## C6TL20 – Lipase_GDSL domain-containing protein, Glycine max

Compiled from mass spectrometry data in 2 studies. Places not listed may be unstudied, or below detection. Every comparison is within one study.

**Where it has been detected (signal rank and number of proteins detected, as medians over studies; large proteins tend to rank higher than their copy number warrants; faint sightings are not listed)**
- root  #1100 of 5500 (1 study)
- leaf  #1100 of 1900 (1 study)

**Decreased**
- flooding (2 days) vs non-flooded, in wild type, in roots including hypocotyl of 4-day-old soybean seedlings, cultivar Enrei: 4.3-fold (n=3)
- flooding (2 days) vs non-flooded, in mutant line, in roots including hypocotyl of 4-day-old soybean seedlings, flooding-tolerant mutant line: 3.5-fold (n=3)